## Zymomonas mobilis Uncharacterized protein ZMO1242 (ZMO1242)

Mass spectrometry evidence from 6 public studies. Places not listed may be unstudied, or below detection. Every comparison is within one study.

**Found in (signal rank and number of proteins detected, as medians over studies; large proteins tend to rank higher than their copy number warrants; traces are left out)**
• cultured cells [no. 780 of 1500 (5 studies, 580 to 1000)]

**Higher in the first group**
• cellobiose-adapted growth vs glucose growth — cell pellets of Zymomonas mobilis ZM4 expressing Caulobacter crescentus glycosyl hydrolase GH3 — 2.7-fold (n=3)
• cellobiose-adapted growth vs glucose growth — extracellular fraction (culture supernatant) of Zymomonas mobilis ZM4 expressing Caulobacter crescentus glycosyl hydrolase GH3 — 2.3-fold (n=3)
• 100% hydrolysate vs minimal medium — Zymomonas mobilis ZM4 cultures grown anaerobically — 1.8-fold (n=3)
• 0.8 M ethanol vs untreated minimal medium — Zymomonas mobilis ZM4 cultures grown anaerobically — 1.8-fold (n=3)
• 0.15 M isobutanol vs untreated minimal medium — Zymomonas mobilis ZM4 cultures grown anaerobically — 1.6-fold (n=4)

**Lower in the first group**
• oxygen exposure for 120 min vs anaerobic time zero — Zymomonas mobilis ZM4 cultures in minimal glucose medium — 1.5-fold (n=3)
• aerobic vs anaerobic growth, rich medium, growth phase — Zymomonas mobilis ZM4 cells grown in rich medium with glucose — 1.7-fold (n=3)
• aerobic vs anaerobic growth, rich medium, stationary phase — Zymomonas mobilis ZM4 cells grown in rich medium with glucose — 2.3-fold (n=3)
• minimal vs rich medium, anaerobic, stationary phase — Zymomonas mobilis ZM4 cells grown in minimal medium with glucose vs Zymomonas mobilis ZM4 cells grown in rich medium with glucose — 1.9-fold (n=3)
• ammonium-limited shift to N2 fixation (1 h) vs ammonium-replete control at 1 h — anaerobic minimal-medium cultures of Zymomonas mobilis ZM4 grown on glucose — 2.8-fold (n=2)
• ammonium-limited shift to N2 fixation (2 h) vs ammonium-replete control at 2 h — anaerobic minimal-medium cultures of Zymomonas mobilis ZM4 grown on glucose — 5.2-fold (n=2)
• 6 h vs first sample during ammonium-limited shift to N2 fixation — anaerobic minimal-medium cultures of Zymomonas mobilis ZM4 grown on glucose — 2.3-fold (n=3)